Brassica oleracea A0A0D3CP20 (Dihydrolipoyl dehydrogenase)

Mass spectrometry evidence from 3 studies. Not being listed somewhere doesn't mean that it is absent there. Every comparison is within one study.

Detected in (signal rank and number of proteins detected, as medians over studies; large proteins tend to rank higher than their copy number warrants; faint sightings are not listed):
- leaf [#300 of 5200 (1 study)]
- fermented cabbage (microbial community with Brassica oleracea) [#400 of 1000 (1 study)]

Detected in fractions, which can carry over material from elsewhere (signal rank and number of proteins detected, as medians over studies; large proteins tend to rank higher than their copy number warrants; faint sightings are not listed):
- apoplast, extracellular vesicles [#210 of 890 (1 study)]